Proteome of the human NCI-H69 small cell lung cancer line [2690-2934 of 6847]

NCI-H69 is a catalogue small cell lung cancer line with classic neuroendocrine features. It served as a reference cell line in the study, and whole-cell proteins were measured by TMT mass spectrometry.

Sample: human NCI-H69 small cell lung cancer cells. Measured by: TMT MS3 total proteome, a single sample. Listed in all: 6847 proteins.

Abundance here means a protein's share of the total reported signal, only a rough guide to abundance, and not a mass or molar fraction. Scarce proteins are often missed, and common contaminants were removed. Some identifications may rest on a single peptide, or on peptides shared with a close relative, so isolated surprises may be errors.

Ral GTPase-activating protein subunit alpha-1 (RALGAPA1): 110 ppm; Ras suppressor protein 1 (RSU1): 110 ppm; Abl interactor 2 (ABI2): 110 ppm; ATPase inhibitor, mitochondrial (ATP5IF1): 110 ppm; Tyrosine-protein kinase SYK (SYK): 100 ppm; Phosphatidylinositol-3-phosphate phosphatase MTMR1 (MTMR1): 100 ppm; DNA oxidative demethylase ALKBH2 (ALKBH2): 100 ppm; Elongator complex protein 3 (ELP3): 100 ppm; Transcription initiation factor TFIID subunit 7 (TAF7): 100 ppm; Calcium-independent phospholipase A2-gamma (PNPLA8): 100 ppm; HIRA-interacting protein 3 (HIRIP3): 100 ppm; Protein CMSS1 (CMSS1): 100 ppm; S-adenosylhomocysteine hydrolase-like protein 1 (AHCYL1): 100 ppm; BAG family molecular chaperone regulator 2 (BAG2): 100 ppm; Dynein axonemal assembly factor 5 (DNAAF5): 100 ppm; Integrator complex subunit 1 (INTS1): 100 ppm.
Unconventional myosin-XIX (MYO19): 100 ppm; Tyrosine-protein kinase Fyn (FYN): 100 ppm; Cytochrome c1, heme protein, mitochondrial (CYC1): 100 ppm; Polyadenylate-binding protein-interacting protein 1 (PAIP1): 100 ppm; Brefeldin A-inhibited guanine nucleotide-exchange protein 3 (ARFGEF3): 100 ppm; Calcium/calmodulin-dependent protein kinase kinase 2 (CAMKK2): 100 ppm; Transforming acidic coiled-coil-containing protein 2 (TACC2): 100 ppm; Clustered mitochondria protein homolog (CLUH): 100 ppm; NF-kappa-B inhibitor beta (NFKBIB): 100 ppm; NADH dehydrogenase [ubiquinone] 1 alpha subcomplex subunit 2 (NDUFA2): 100 ppm; Cyclin-T2 (CCNT2): 100 ppm; Isocitrate dehydrogenase [NAD] subunit gamma, mitochondrial (IDH3G): 100 ppm; Dedicator of cytokinesis protein 10 (DOCK10): 100 ppm; Centrosomal protein of 97 kDa (CEP97): 100 ppm; E3 ubiquitin-protein ligase ZNF598 (ZNF598): 100 ppm; U3 small nucleolar ribonucleoprotein protein MPP10 (MPHOSPH10): 100 ppm.
Caspase activity and apoptosis inhibitor 1 (CAAP1): 100 ppm; Tropomodulin-3 (TMOD3): 100 ppm; Centrosomal protein of 131 kDa (CEP131): 100 ppm; Ras-related protein Rab-15 (RAB15): 100 ppm; Beta-synuclein (SNCB): 100 ppm; Dystrobrevin alpha (DTNA): 100 ppm; Dynein light chain 2, cytoplasmic (DYNLL2): 100 ppm; LYR motif-containing protein 2 (LYRM2): 100 ppm; Large ribosomal subunit protein mL54 (MRPL54): 100 ppm; Magnesium-dependent phosphatase 1 (MDP1): 100 ppm; Ena/VASP-like protein (EVL): 100 ppm; Catenin alpha-2 (CTNNA2): 100 ppm; Protein transport protein Sec24D (SEC24D): 100 ppm; Cell division cycle protein 23 homolog (CDC23): 100 ppm; Metaxin-3 (MTX3): 100 ppm; Diphosphoinositol polyphosphate phosphohydrolase 1 (NUDT3): 100 ppm.
Large ribosomal subunit protein eL34 (RPL34): 100 ppm; Aminoacyl tRNA synthase complex-interacting multifunctional protein 1 (AIMP1): 100 ppm; Methylmalonyl-CoA epimerase, mitochondrial (MCEE): 100 ppm; Splicing factor Cactin (CACTIN): 100 ppm; Junctional adhesion molecule A (F11R): 100 ppm; Small ribosomal subunit protein uS10m (MRPS10): 100 ppm; 12S rRNA N(4)-cytidine methyltransferase METTL15 (METTL15): 100 ppm; Small ribosomal subunit protein mS23 (MRPS23): 100 ppm; Aurora kinase B (AURKB): 100 ppm; SEC14 domain and spectrin repeat-containing protein 1 (SESTD1): 100 ppm; Serine/threonine-protein phosphatase 2A 55 kDa regulatory subunit B beta isoform (PPP2R2B): 100 ppm; Protein LSM14 homolog A (LSM14A): 100 ppm; Sideroflexin-1 (SFXN1): 100 ppm; E2F-associated phosphoprotein (EAPP): 100 ppm; Transcription factor Sp8 (SP8): 100 ppm; Creatine kinase S-type, mitochondrial (CKMT2): 100 ppm.
G protein-coupled receptor kinase 3 (GRK3): 100 ppm; Guanine nucleotide-binding protein G(I)/G(S)/G(T) subunit beta-1 (GNB1): 100 ppm; PAT complex subunit CCDC47 (CCDC47): 100 ppm; Synaptic vesicle glycoprotein 2A (SV2A): 100 ppm; Membrane-associated progesterone receptor component 2 (PGRMC2): 100 ppm; Centromere protein V (CENPV): 100 ppm; 26S proteasome non-ATPase regulatory subunit 9 (PSMD9): 100 ppm; ADP-ribosylation factor 4 (ARF4): 100 ppm; Pre-mRNA-splicing factor SPF27 (BCAS2): 100 ppm; CDKN2AIP N-terminal-like protein (CDKN2AIPNL): 100 ppm; C4b-binding protein alpha chain (C4BPA): 100 ppm; Fas apoptotic inhibitory molecule 1 (FAIM): 100 ppm; Deoxynucleotidyltransferase terminal-interacting protein 2 (DNTTIP2): 100 ppm; Ras-related protein Rab-28 (RAB28): 100 ppm; mRNA-decapping enzyme 1A (DCP1A): 100 ppm; Calcium-binding protein 39 (CAB39): 100 ppm.
Dynein axonemal assembly factor 10 (DNAAF10): 100 ppm; Headcase protein homolog (HECA): 100 ppm; Conserved oligomeric Golgi complex subunit 7 (COG7): 100 ppm; Heat shock 70 kDa protein 6 (HSPA6): 100 ppm; Probable ATP-dependent RNA helicase DDX52 (DDX52): 100 ppm; ATP-dependent zinc metalloprotease YME1L1 (YME1L1): 100 ppm; Rab proteins geranylgeranyltransferase component A 2 (CHML): 100 ppm; LIM domain-containing protein 2 (LIMD2): 100 ppm; PR domain zinc finger protein 10 (PRDM10): 100 ppm; Transcriptional repressor NF-X1 (NFX1): 100 ppm; N-acylneuraminate cytidylyltransferase (CMAS): 100 ppm; Elongin-A (ELOA): 100 ppm; CDGSH iron-sulfur domain-containing protein 2 (CISD2): 100 ppm; Leucine zipper transcription factor-like protein 1 (LZTFL1): 100 ppm; F-actin-capping protein subunit alpha-1 (CAPZA1): 99 ppm; Transcription factor SOX-1 (SOX1): 99 ppm.
RING1 and YY1-binding protein (RYBP): 99 ppm; Exocyst complex component 7 (EXOC7): 99 ppm; Testican-1 (SPOCK1): 99 ppm; Ribosome quality control complex subunit NEMF (NEMF): 99 ppm; Transcription initiation factor TFIID subunit 6 (TAF6): 99 ppm; Surfeit locus protein 4 (SURF4): 99 ppm; Breakpoint cluster region protein (BCR): 99 ppm; Disks large homolog 3 (DLG3): 99 ppm; Zinc finger matrin-type protein 4 (ZMAT4): 99 ppm; Small COPII coat GTPase SAR1A (SAR1A): 99 ppm; Pre-mRNA-splicing factor CWC22 homolog (CWC22): 99 ppm; Proteasome subunit beta type-6 (PSMB6): 99 ppm; Tyrosine-protein phosphatase non-receptor type 6 (PTPN6): 99 ppm; MAP/microtubule affinity-regulating kinase 3 (MARK3): 99 ppm; Outer kinetochore KNL1 complex subunit KNL1 (KNL1): 99 ppm; Sorting nexin-12 (SNX12): 99 ppm.
Deubiquitinase OTUD6B (OTUD6B): 99 ppm; SURP and G-patch domain-containing protein 1 (SUGP1): 99 ppm; Fructose-2,6-bisphosphatase TIGAR (TIGAR): 99 ppm; Mitogen-activated protein kinase 3 (MAPK3): 99 ppm; E1A-binding protein p400 (EP400): 99 ppm; Trafficking protein particle complex subunit 10 (TRAPPC10): 99 ppm; Neurexophilin-4 (NXPH4): 99 ppm; CD59 glycoprotein (CD59): 99 ppm; mRNA export factor GLE1 (GLE1): 99 ppm; Elongator complex protein 2 (ELP2): 98 ppm; Muscleblind-like protein 1 (MBNL1): 98 ppm; Disks large-associated protein 4 (DLGAP4): 98 ppm; ELMO domain-containing protein 2 (ELMOD2): 98 ppm; Desumoylating isopeptidase 1 (DESI1): 98 ppm; Mitogen-activated protein kinase 13 (MAPK13): 98 ppm; Hepatoma-derived growth factor-related protein 3 (HDGFL3): 98 ppm.
Protein FAM200C (FAM200C): 98 ppm; Protein unc-13 homolog C (UNC13C): 98 ppm; GTP-binding protein 1 (GTPBP1): 98 ppm; Zinc finger MYM-type protein 2 (ZMYM2): 98 ppm; A-kinase anchor protein 8-like (AKAP8L): 98 ppm; Sorting nexin-3 (SNX3): 98 ppm; ER lumen protein-retaining receptor 2 (KDELR2): 98 ppm; Caspase-3 (CASP3): 98 ppm; NAD-dependent protein deacetylase sirtuin-1 (SIRT1): 98 ppm; Lipase maturation factor 2 (LMF2): 98 ppm; NADPH:adrenodoxin oxidoreductase, mitochondrial (FDXR): 98 ppm; Vacuolar protein sorting-associated protein 4A (VPS4A): 98 ppm; Conserved oligomeric Golgi complex subunit 4 (COG4): 98 ppm; Nucleoporin NDC1 (NDC1): 98 ppm; Pre-mRNA-splicing regulator WTAP (WTAP): 98 ppm; AP-1 complex subunit mu-1 (AP1M1): 98 ppm.
Soluble calcium-activated nucleotidase 1 (CANT1): 98 ppm; Ribosome biogenesis protein SLX9 homolog (SLX9): 98 ppm; 5'-AMP-activated protein kinase catalytic subunit alpha-1 (PRKAA1): 98 ppm; Integrator complex subunit 14 (INTS14): 98 ppm; Serine/threonine-protein kinase 38-like (STK38L): 97 ppm; Zinc finger CCCH domain-containing protein 13 (ZC3H13): 97 ppm; Microtubule-associated protein RP/EB family member 2 (MAPRE2): 97 ppm; 1-phosphatidylinositol 4,5-bisphosphate phosphodiesterase beta-3 (PLCB3): 97 ppm; Serine/threonine-protein phosphatase 6 regulatory subunit 2 (PPP6R2): 97 ppm; Protein MMS22-like (MMS22L): 97 ppm; Sentrin-specific protease 3 (SENP3): 97 ppm; Tubby-related protein 3 (TULP3): 97 ppm; Ras-related protein Rab-21 (RAB21): 97 ppm; DNA-directed RNA polymerases I, II, and III subunit RPABC5 (POLR2L): 97 ppm; Leucine-rich repeat-containing protein 20 (LRRC20): 97 ppm; Zinc finger MIZ domain-containing protein 1 (ZMIZ1): 97 ppm.
Mitochondrial import inner membrane translocase subunit TIM50 (TIMM50): 97 ppm; Cytochrome b-c1 complex subunit 9 (UQCR10): 97 ppm; Gamma-interferon-inducible lysosomal thiol reductase (IFI30): 97 ppm; Carboxyl-terminal PDZ ligand of neuronal nitric oxide synthase protein (NOS1AP): 97 ppm; Selenoprotein S (SELENOS): 97 ppm; Charged multivesicular body protein 2b (CHMP2B): 97 ppm; Kinesin light chain 2 (KLC2): 97 ppm; Neurotrimin (NTM): 97 ppm; DnaJ homolog subfamily C member 13 (DNAJC13): 97 ppm; Ester hydrolase C11orf54 (C11orf54): 96 ppm; Mannosyl-oligosaccharide glucosidase (MOGS): 96 ppm; Importin-4 (IPO4): 96 ppm; ADP/ATP translocase 1 (SLC25A4): 96 ppm; Guanine nucleotide-binding protein G(I)/G(S)/G(O) subunit gamma-4 (GNG4): 96 ppm; ATP synthase F(0) complex subunit e, mitochondrial (ATP5ME): 96 ppm; CCR4-NOT transcription complex subunit 2 (CNOT2): 96 ppm.
U4/U6.U5 small nuclear ribonucleoprotein 27 kDa protein (SNRNP27): 96 ppm; DNA polymerase iota (POLI): 96 ppm; Serine/threonine-protein kinase 24 (STK24): 96 ppm; Glycerol kinase (GK): 96 ppm; Lysosome-associated membrane glycoprotein 2 (LAMP2): 96 ppm; General transcription factor 3C polypeptide 3 (GTF3C3): 96 ppm; Regulatory-associated protein of mTOR (RPTOR): 96 ppm; COP9 signalosome complex subunit 3 (COPS3): 96 ppm; WD repeat and coiled-coil-containing protein (WDCP): 96 ppm; Probable ATP-dependent RNA helicase DDX10 (DDX10): 96 ppm; Deubiquitinating protein VCPIP1 (VCPIP1): 96 ppm; Periodic tryptophan protein 1 homolog (PWP1): 96 ppm; DNA repair protein complementing XP-A cells (XPA): 95 ppm; Spindlin-1 (SPIN1): 95 ppm; Mannose-1-phosphate guanylyltransferase regulatory subunit alpha (GMPPA): 95 ppm; Ras-related protein Rab-22A (RAB22A): 95 ppm.
Mitogen-activated protein kinase kinase kinase 4 (MAP3K4): 95 ppm; E3 SUMO-protein ligase ZNF451 (ZNF451): 95 ppm; Phosphoinositide 3-kinase regulatory subunit 4 (PIK3R4): 95 ppm; eIF-2-alpha kinase GCN2 (EIF2AK4): 95 ppm; tRNA (guanine-N(7)-)-methyltransferase non-catalytic subunit WDR4 (WDR4): 95 ppm; WD repeat-containing protein 70 (WDR70): 95 ppm; Serine/threonine-protein kinase TBK1 (TBK1): 95 ppm; Tetratricopeptide repeat protein 28 (TTC28): 95 ppm; 26S proteasome non-ATPase regulatory subunit 10 (PSMD10): 95 ppm; Oxysterol-binding protein-related protein 10 (OSBPL10): 95 ppm; PHD finger-like domain-containing protein 5A (PHF5A): 95 ppm; Integrator complex subunit 6 (INTS6): 95 ppm; Phosphatidylinositide phosphatase SAC2 (INPP5F): 95 ppm; Neurofascin (NFASC): 94 ppm; Acyl-CoA-binding protein (DBI): 94 ppm; Macrophage-capping protein (CAPG): 94 ppm.
Nucleolar protein 14 (NOP14): 94 ppm; 55 kDa erythrocyte membrane protein (MPP1): 94 ppm; H/ACA ribonucleoprotein complex subunit 1 (GAR1): 94 ppm; Exocyst complex component 3 (EXOC3): 94 ppm; Importin subunit alpha-3 (KPNA4): 94 ppm; Exosome complex component MTR3 (EXOSC6): 94 ppm; Exocyst complex component 6 (EXOC6): 94 ppm; Integrator complex subunit 9 (INTS9): 94 ppm; Lysine-specific demethylase 2B (KDM2B): 94 ppm; TBC1 domain family member 4 (TBC1D4): 94 ppm; Protein O-mannose kinase (POMK): 94 ppm; Coilin (COIL): 94 ppm; RAD50-interacting protein 1 (RINT1): 94 ppm; Gastrin-releasing peptide (GRP): 94 ppm; SH2/SH3 adapter protein NCK1 (NCK1): 94 ppm; Ras-related GTP-binding protein B (RRAGB): 94 ppm.
COX assembly mitochondrial protein homolog (CMC1): 94 ppm; Mitochondrial antiviral-signaling protein (MAVS): 94 ppm; Protein CBFA2T2 (CBFA2T2): 94 ppm; GDP-fucose protein O-fucosyltransferase 2 (POFUT2): 94 ppm; Transcription factor AP-4 (TFAP4): 94 ppm; tRNA (guanine(27)-N(2))-dimethyltransferase (TRMT1L): 94 ppm; S-adenosyl-L-methionine-dependent tRNA 4-demethylwyosine synthase TYW1 (TYW1): 94 ppm; Glutathione S-transferase P (GSTP1): 93 ppm; General transcription factor 3C polypeptide 2 (GTF3C2): 93 ppm; Phosphoribosyltransferase domain-containing protein 1 (PRTFDC1): 93 ppm; Serine/threonine-protein phosphatase CPPED1 (CPPED1): 93 ppm; Beta-2-syntrophin (SNTB2): 93 ppm; Macrophage migration inhibitory factor (MIF): 93 ppm; Disintegrin and metalloproteinase domain-containing protein 9 (ADAM9): 93 ppm; Synaptic vesicle glycoprotein 2B (SV2B): 93 ppm; Protein LZIC (LZIC): 93 ppm.
Electrogenic aspartate/glutamate antiporter SLC25A12, mitochondrial (SLC25A12): 93 ppm; Probable ATP-dependent RNA helicase DDX49 (DDX49): 93 ppm; Protein misato homolog 1 (MSTO1): 93 ppm; DDB1- and CUL4-associated factor 8 (DCAF8): 93 ppm; Cotranscriptional regulator ARB2A (ARB2A): 93 ppm.